# Equus caballus DNM1 dynamin GTPase [A0A3Q2HTW7]

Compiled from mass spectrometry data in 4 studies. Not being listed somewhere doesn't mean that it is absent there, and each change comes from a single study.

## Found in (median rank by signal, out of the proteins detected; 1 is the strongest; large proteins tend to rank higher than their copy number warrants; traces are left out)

- left atrium | rank 600 of 4500 (1 study)
- right atrium | rank 670 of 4800 (1 study)
- right ventricle | rank 670 of 4600 (1 study)
- left ventricle | rank 1100 of 4500 (1 study)
- myofibroblasts | rank 1200 of 3200 (1 study)
- articular cartilage | rank 1500 of 3000 (1 study)
- common digital extensor tendon | rank 1800 of 3800 (1 study)
- deep digital flexor tendon | rank 1900 of 3900 (1 study)
- superficial digital flexor tendon | rank 2200 of 4600 (1 study)